== Dars1 (Aspartate--tRNA ligase, cytoplasmic), Mus musculus (entries 1 to 260 of 521) ==

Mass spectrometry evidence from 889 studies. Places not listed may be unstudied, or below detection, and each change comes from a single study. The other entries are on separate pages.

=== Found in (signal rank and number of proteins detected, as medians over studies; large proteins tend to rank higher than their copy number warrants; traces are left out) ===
• activated CD4+ T cells | #100 of 4600 (2 studies)
• spermatocytes | #120 of 7000 (1 study)
• N9 microglia | #120 of 6300 (1 study)
• round spermatids | #120 of 6100 (2 studies, 71 to 170)
• lymph node T cells | #130 of 7000 (1 study)
• testis | #120 of 5200 (9 studies, middle half 110 to 330)
• B16-F10 cells | #160 of 7400 (1 study)
• blood progenitor cells | #170 of 8300 (1 study)
• Ba/F3 cells | #150 of 4900 (3 studies, 150 to 220)
• B16 cells | #160 of 5600 (1 study)
• activated splenocytes | #160 of 5000 (1 study)
• spinal cord neural stem cells | #160 of 5400 (1 study)
• MH22a cells | #180 of 6300 (1 study)
• spleen T cells | #140 of 3300 (1 study)
• cytotoxic T cells | #190 of 6600 (5 studies, 120 to 250)
• reticulocytes | #110 of 2000 (1 study)
• AML cells | #180 of 5600 (1 study)
• activated B cells | #220 of 7800 (2 studies, 200 to 250)
• T cells | #180 of 5100 (4 studies, 110 to 220)
• hepatocellular carcinoma tumor | #87 of 1100 (1 study)
• liver sinusoidal endothelial cells | #210 of 6500 (1 study)
• spermatogonia | #210 of 5900 (2 studies, 160 to 260)
• Th2 cells | #240 of 7200 (2 studies, 170 to 300)
• T-cell blasts | #190 of 4100 (1 study)
• lung fibroblasts | #250 of 7100 (1 study)
• NCU10K cells | #180 of 3600 (1 study)
• naive CD4+ T cells | #180 of 3500 (4 studies, 100 to 640)
• spleen B cells | #230 of 5900 (2 studies, 190 to 280)
• lens fiber cells | #150 of 2300 (1 study)
• NSC-34 cells | #250 of 6300 (1 study)
• thymus | #280 of 7800 (3 studies, 130 to 400)
• bone marrow neutrophils | #200 of 3700 (4 studies, 83 to 340)
• preMegE bone marrow progenitors | #210 of 4200 (1 study)
• LLC cells | #240 of 5500 (1 study)
• MutuDC cells | #260 of 6400 (1 study)
• CLU177 cells | #210 of 4100 (1 study)
• preosteoclasts | #250 of 5600 (1 study)
• head | #250 of 5800 (1 study)
• BV-2 cells | #260 of 6000 (5 studies, 130 to 370)
• bone marrow pro/pre-B cells | #220 of 4200 (1 study)
• alveolar type 2 cells | #210 of 3700 (1 study)
• peripheral nerve | #190 of 2900 (1 study)
• ML-1 cells | #290 of 7000 (1 study)
• lineage-negative bone marrow cells | #220 of 4000 (1 study)
• cancer-associated fibroblasts | #270 of 5500 (1 study)
• preCFU-E bone marrow progenitors | #240 of 4400 (1 study)
• neocortex | #270 of 5100 (1 study)
• muscle satellite cells | #190 of 2700 (1 study)
• CD4+ T cells | #300 of 6100 (9 studies, middle half 260 to 390)
• naive CD8+ T cells | #260 of 4700 (2 studies, 250 to 270)
• pancreatic islets | #280 of 5500 (7 studies, 79 to 700)
• iKras PDAC cells | #280 of 5100 (1 study)
• Neuro-2a cells | #280 of 5200 (4 studies, 250 to 730)
• gastruloids | #280 of 5000 (1 study)
• dorsal root ganglion | #350 of 7900 (3 studies, 160 to 420)
• distal colon | #300 of 6000 (1 study)
• CD8+ T cells | #320 of 6500 (15 studies, middle half 240 to 500)
• cortical astrocytes | #250 of 3900 (2 studies, 210 to 290)
• LM3 cells | #310 of 5800 (1 study)
• proximal colon | #310 of 5900 (1 study)
• calvaria | #270 of 4600 (1 study)
• Hoxb8-FL cells | #210 of 2600 (1 study)
• nucleus pulposus | #270 of 4300 (1 study)
• lymph node fibroblastic reticular cells | #220 of 2800 (1 study)
• bone marrow inflammatory monocytes | #340 of 6700 (1 study)
• skin fibroblasts | #310 of 5400 (1 study)
• cortico-hippocampal neurons | #260 of 3800 (1 study)
• glomeruli | #420 of 9700 (1 study)
• forearm bone | #350 of 6400 (1 study)
• lung tumor | #310 of 5000 (2 studies, 250 to 380)
• submandibular gland | #280 of 3900 (1 study)
• B cells | #350 of 6000 (3 studies, 240 to 560)
• neural progenitor cells | #220 of 2400 (3 studies, 64 to 260)
• hematopoietic progenitor cells | #370 of 6600 (1 study)
• embryo head | #390 of 7400 (1 study)
• Pfa1 cells | #290 of 4100 (1 study)
• cortical thymic epithelial cells | #250 of 2900 (1 study)
• induced regulatory T cells | #280 of 3800 (1 study)
• forebrain excitatory neurons | #320 of 4700 (1 study)
• immortalized macrophages | #270 of 3400 (2 studies, 180 to 370)
• CT26 cells | #220 of 2100 (1 study)
• cortical neurons (Mus musculus with West Nile virus) | #330 of 4800 (1 study)
• diaphragm | #370 of 6100 (1 study)
• cortical cultures (Mus musculus with Human alphaherpesvirus 1) | #310 of 4100 (1 study)
• C2C12 cells | #370 of 6100 (2 studies, 300 to 450)
• neural stem cells | #290 of 3600 (4 studies, 170 to 580)
• pancreas | #310 of 4000 (4 studies, 150 to 450)
• leukemia stem cells | #380 of 6100 (2 studies, 360 to 400)
• spleen | #400 of 6300 (12 studies, middle half 250 to 550)
• bone marrow monocytes | #320 of 4100 (1 study)
• pelvis | #390 of 6100 (1 study)
• TtT/GF cells | #220 of 2000 (1 study)
• pancreatic cancer organoids | #360 of 5100 (1 study)
• tail tendon | #240 of 2300 (1 study)
• mIMCD-3 cells | #360 of 5100 (2 studies, 340 to 380)
• lens | #280 of 3100 (2 studies, 220 to 340)
• retinal progenitor cells | #360 of 4700 (1 study)
• kidney medullary cells | #340 of 4200 (1 study)
• femur | #410 of 6200 (1 study)
• RAW264.7 cells | #320 of 3800 (6 studies, 290 to 850)
• natural killer cells | #360 of 4600 (2 studies, 290 to 420)
• fibroblasts | #420 of 6400 (2 studies, 300 to 540)
• bEnd.3 cells | #390 of 5300 (2 studies, 350 to 430)
• Paneth cells (Mus musculus with Salmonella enterica) | #360 of 4600 (1 study)
• synovial fluid | #240 of 2000 (1 study)
• ovary | #450 of 6900 (2 studies, 300 to 590)
• lung neutrophils | #340 of 4000 (2 studies, 150 to 530)
• pancreatic epithelial cells | #400 of 5400 (1 study)
• podocytes | #400 of 5500 (2 studies, 340 to 470)
• Th17 cells | #370 of 4600 (2 studies, 120 to 620)
• cardiac outflow tract | #440 of 6200 (1 study)
• hepatoma cells | #510 of 8600 (1 study)
• splenic CD4+ T cells | #230 of 1700 (1 study)
• neuroblastoma tumor | #500 of 8200 (2 studies, 460 to 540)
• lung adenocarcinoma cells | #410 of 5500 (1 study)
• dorsal root ganglion macrophages | #240 of 1900 (1 study)
• Paneth cells | #380 of 4600 (1 study)
• Hoxb8 progenitor cells | #380 of 4800 (1 study)
• embryonic stem cells | #390 of 4900 (26 studies, middle half 270 to 500)
• peritoneal exudate cells | #390 of 4700 (1 study)
• CGR8 cells | #440 of 6000 (1 study)
• inhibitory forebrain neurons | #350 of 3800 (1 study)
• AML12 cells | #430 of 5600 (2 studies, 380 to 470)
• BMA3.1A7 cells | #430 of 5500 (1 study)
• marginal zone B cells | #400 of 4900 (1 study)
• splenic marginal zone B cells | #400 of 4900 (1 study)
• NIH-3T3 cells | #380 of 4300 (9 studies, middle half 370 to 430)
• osteoclasts | #340 of 3400 (1 study)
• hippocampal neurons | #500 of 7300 (2 studies, 330 to 680)
• reprogrammed hepatocytes | #370 of 3800 (1 study)
• primary myoblasts | #420 of 5000 (2 studies, 280 to 560)
• quadriceps muscle | #330 of 3100 (3 studies, 170 to 450)
• monocytic MDSCs | #260 of 1900 (1 study)
• cortical cultures | #390 of 4200 (1 study)
• pericytes | #430 of 5000 (1 study)
• spinal cord macrophages | #560 of 8400 (1 study)
• Hepa 1-6 cells | #540 of 7800 (1 study)
• MEF cells | #440 of 5100 (1 study)
• bone marrow | #320 of 2600 (5 studies, 110 to 500)
• sublingual gland | #380 of 3900 (1 study)
• Y1 cells | #360 of 3400 (1 study)
• pancreatic cancer cells | #520 of 7100 (1 study)
• suprachiasmatic nucleus | #240 of 1500 (1 study)
• IMG microglial cells | #550 of 7700 (2 studies, 540 to 550)
• muscle | #290 of 2200 (2 studies, 210 to 370)
• tenocytes | #490 of 6200 (1 study)
• cultured microglia | #530 of 7000 (1 study)
• peritoneal macrophages | #520 of 6800 (1 study)
• mini-oocytes | #490 of 6000 (1 study)
• MPC3 cells | #320 of 2500 (1 study)
• peritoneal mast cells | #440 of 4700 (1 study)
• embryo | #490 of 5400 (2 studies, 240 to 740)
• spinal cord stem cell cultures | #470 of 4900 (1 study)
• prefrontal cortex | #500 of 5600 (4 studies, 360 to 720)
• midbrain | #480 of 5100 (1 study)
• lung tumor-derived cells | #290 of 1800 (1 study)
• Hoxb8-derived neutrophils | #430 of 3900 (1 study)
• colon epithelium (Mus musculus with Citrobacter rodentium) | #540 of 6300 (1 study)
• fetal liver HSPCs | #420 of 3800 (1 study)
• small cell lung cancer cells | #520 of 5700 (1 study)
• J774A.1 cells | #390 of 3200 (2 studies, 180 to 600)
• J774A.1 cells (Mus musculus with Mycobacterium smegmatis) | #140 of 430 (1 study)
• pluripotent stem cells | #580 of 7000 (1 study)
• liver endothelial cells | #450 of 4100 (1 study)
• GT1-7 cells | #430 of 3700 (1 study)
• gastric epithelial cells | #470 of 4400 (1 study)
• lung | #540 of 5700 (19 studies, middle half 430 to 790)
• immortalized bone marrow-derived macrophages | #480 of 4400 (5 studies, 170 to 1400)
• thoracic aorta | #640 of 7900 (1 study)
• muscle stem cells | #550 of 5900 (2 studies, 330 to 770)
• KPK cells | #440 of 3700 (1 study)
• C2C12 myoblasts | #300 of 1700 (1 study)
• dendritic cells | #170 of 560 (1 study)
• E0771 cells | #570 of 6000 (1 study)
• left atrium | #540 of 5300 (2 studies, 420 to 660)
• embryonic fibroblasts | #520 of 4800 (26 studies, middle half 420 to 670)
• embryonic cerebral cortex | #600 of 6200 (2 studies, 370 to 840)
• KP-1 cells | #460 of 3600 (1 study)
• right atrium | #570 of 5500 (2 studies, 440 to 700)
• retina | #470 of 3800 (14 studies, middle half 360 to 840)
• γδT17 cells | #600 of 6100 (1 study)
• liver | #530 of 4500 (93 studies, middle half 380 to 650)
• MIN6 cells | #590 of 5600 (2 studies, 280 to 910)
• cortical neurons | #550 of 4900 (9 studies, middle half 370 to 640)
• RAW264.7 cells (Mus musculus with Streptococcus suis) | #420 of 2800 (1 study)
• C2C12 myotubes | #490 of 3700 (4 studies, 270 to 640)
• LSK hematopoietic stem and progenitor cells | #320 of 1500 (1 study)
• intestinal organoids | #550 of 4600 (3 studies, 370 to 660)
• Hoxb8-derived macrophages | #590 of 5100 (2 studies, 580 to 600)
• neural retina | #650 of 6200 (2 studies, 450 to 840)
• extensor digitorum longus muscle | #480 of 3400 (2 studies, 470 to 490)
• hepatocytes | #520 of 3900 (5 studies, 260 to 2300)
• kidney | #580 of 4800 (28 studies, middle half 500 to 660)
• type II pneumocytes | #340 of 1600 (1 study)
• colon (Mus musculus with Citrobacter rodentium) | #580 of 4700 (1 study)
• triceps brachii muscle | #380 of 2000 (1 study)
• ventral tegmental area | #490 of 3200 (1 study)
• pre-B cells | #470 of 3000 (2 studies, 240 to 690)
• primary neurons | #610 of 5000 (2 studies, 460 to 760)
• splenic red pulp macrophages | #690 of 6400 (1 study)
• subcutaneous adipose tissue | #680 of 6200 (2 studies, 620 to 740)
• stomach | #750 of 7700 (3 studies, 620 to 970)
• rectus femoris muscle | #450 of 2700 (1 study)
• activated T cells | #420 of 2300 (1 study)
• colon epithelial cells | #600 of 4700 (5 studies, 480 to 730)
• mixed forebrain culture | #500 of 3300 (1 study)
• bone marrow-derived macrophages | #520 of 3600 (13 studies, middle half 440 to 680)
• thalamus | #630 of 5200 (2 studies, 490 to 770)
• mammary tumor cells | #460 of 2800 (2 studies, 370 to 560)
• sperm | #580 of 4200 (3 studies, 320 to 910)
• colon | #520 of 3300 (12 studies, middle half 450 to 620)
• hematopoietic stem cells | #350 of 1500 (3 studies, 220 to 500)
• hippocampal CA pyramidal cell layer | #560 of 3800 (1 study)
• jejunum | #610 of 4500 (4 studies, 580 to 1200)
• visceral adipose tissue | #730 of 6300 (2 studies, 570 to 880)
• cerebral cortex | #620 of 4500 (15 studies, middle half 460 to 920)
• large intestine | #780 of 7300 (1 study)
• superior mesenteric artery | #450 of 2400 (1 study)
• blood myeloid cells | #710 of 6000 (1 study)
• blastocyst | #600 of 4200 (5 studies, 390 to 1200)
• Pfa1 embryonic fibroblasts | #400 of 1900 (1 study)
• paw skin | #770 of 6900 (2 studies, 670 to 870)
• circle of Willis | #600 of 4000 (1 study)
• brainstem | #550 of 3300 (1 study)
• soleus muscle | #620 of 4200 (7 studies, 490 to 1100)
• hippocampus | #620 of 4200 (45 studies, middle half 500 to 850)
• brown adipose tissue | #650 of 4300 (11 studies, middle half 620 to 830)
• gastrocnemius muscle | #550 of 3100 (6 studies, 300 to 790)
• microglia | #740 of 5600 (10 studies, middle half 590 to 1100)
• gonadal adipose tissue | #800 of 6400 (1 study)
• sciatic nerve | #740 of 5500 (6 studies, 190 to 1200)
• calvarial osteoblasts | #700 of 4800 (1 study)
• right ventricle | #700 of 4800 (4 studies, 470 to 810)
• adipose tissue | #820 of 6500 (1 study)
• prostate | #570 of 3100 (2 studies, 520 to 620)
• skeletal muscle fibers | #390 of 1500 (3 studies, 370 to 710)
• skeletal muscle | #580 of 3200 (16 studies, middle half 410 to 700)
• cornea | #330 of 1000 (2 studies, 320 to 340)
• Purkinje cells | #540 of 2600 (1 study)
• cardiac endothelial cells | #490 of 2100 (1 study)
• tibialis anterior muscle | #470 of 2000 (3 studies, 380 to 490)
• cardiomyocytes | #450 of 1800 (3 studies, 330 to 800)
• forebrain | #720 of 4700 (2 studies, 480 to 970)
• kidney tubules | #830 of 6100 (2 studies, 750 to 900)
• corpus callosum | #760 of 5100 (2 studies, 560 to 960)
• pulmonary artery smooth muscle cells | #500 of 2200 (1 study)
• kidney glomerulus | #1000 of 8800 (1 study)
• gonadal white adipocytes | #950 of 7600 (1 study)
• cecum | #710 of 4200 (1 study)
• cerebellum | #650 of 3500 (12 studies, middle half 420 to 830)
• subcutaneous white adipose tissue | #860 of 6100 (3 studies, 660 to 1100)
• striatum | #800 of 5100 (9 studies, middle half 680 to 1100)
• glomerular endothelial cells | #700 of 4000 (1 study)
• skin | #570 of 2600 (4 studies, 550 to 620)
• hippocampal slice culture | #470 of 1800 (1 study)
• brain | #750 of 4400 (43 studies, middle half 500 to 910)
• forepaw | #660 of 3500 (1 study)
• mesangial cells | #670 of 3500 (1 study)
• heart left ventricle | #610 of 2900 (7 studies, 300 to 840)
• bronchoalveolar lavage fluid | #490 of 1900 (2 studies, 290 to 700)